Title: Chat, Choline O-acetyltransferase, Mus musculus

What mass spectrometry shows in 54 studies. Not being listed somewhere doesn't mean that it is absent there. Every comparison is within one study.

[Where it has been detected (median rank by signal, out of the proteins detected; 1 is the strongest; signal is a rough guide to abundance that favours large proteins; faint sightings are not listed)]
- sciatic nerve: rank 1400 of 6400 (5 studies, 940 to 1600)
- cortex: rank 1900 of 6700 (1 study)
- quadriceps muscle: rank 1600 of 4000 (1 study)
- striatum: rank 2000 of 5700 (7 studies, 1500 to 3400)
- nucleus accumbens: rank 2100 of 5400 (1 study)
- hypothalamus: rank 2800 of 6600 (2 studies, 1600 to 3900)
- midbrain: rank 2400 of 5100 (1 study)
- spinal cord: rank 2600 of 5400 (2 studies, 1700 to 3500)
- cerebral cortex: rank 3200 of 7000 (4 studies, 2800 to 4000)
- hippocampus: rank 3400 of 6500 (11 studies, middle half 3100 to 4200)
- dorsal root ganglion: rank 3700 of 7900 (3 studies, 2700 to 5200)
- brain: rank 3500 of 6700 (16 studies, middle half 2300 to 4300)
- thalamus: rank 4100 of 8800 (1 study)
- retina: rank 3600 of 6700 (4 studies, 2400 to 5100)
- frontal cortex: rank 3300 of 5400 (2 studies, 2800 to 3700)

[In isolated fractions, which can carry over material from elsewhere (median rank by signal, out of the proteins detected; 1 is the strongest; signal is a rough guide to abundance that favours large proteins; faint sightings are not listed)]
- cerebral cortex, synaptoneurosomes: rank 2500 of 8600 (1 study)

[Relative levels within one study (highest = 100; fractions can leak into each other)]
- sciatic nerve 100, dorsal root ganglion 14, dorsal spinal cord 6
- striatum 100, frontal cortex 87, olfactory bulb 82, tectum 73, down to cerebellum 12

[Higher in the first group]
- 4 weeks vs 1 week of age [brain of C57BL/6J mice]: 2.1× (n=9)
- 14-week-old vs 4-week-old females [sciatic nerve of C57BL/6J mice]: 1.8× (n=3)

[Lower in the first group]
- spared nerve injury vs sham surgery, 14 days after [sciatic nerve of 4-week-old female mice]: 1.6× (n=5)
- spared nerve injury vs sham surgery, 14 days after [sciatic nerve of 4-week-old male mice]: 1.6× (n=6)

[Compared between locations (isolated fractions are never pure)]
- cerebellum vs frontal cortex [Mus musculus]: 6.6× lower (n=8)
- dorsal spinal cord vs dorsal root ganglia [Mus musculus]: 2.1× lower (n=6)